Title: ABCG42 (ABC transporter G family member 42) in Arabidopsis thaliana

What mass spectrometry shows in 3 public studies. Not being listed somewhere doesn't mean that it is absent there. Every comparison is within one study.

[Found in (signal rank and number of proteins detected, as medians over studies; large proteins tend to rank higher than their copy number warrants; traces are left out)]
  whole plant [rank 3800 of 10000 (1 study)]
  leaf [rank 2400 of 4300 (1 study)]

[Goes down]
  150 mM NaCl for 2 days vs untreated, in Col-0 — seedlings of Arabidopsis thaliana Col-0 — 6.2× (n=3)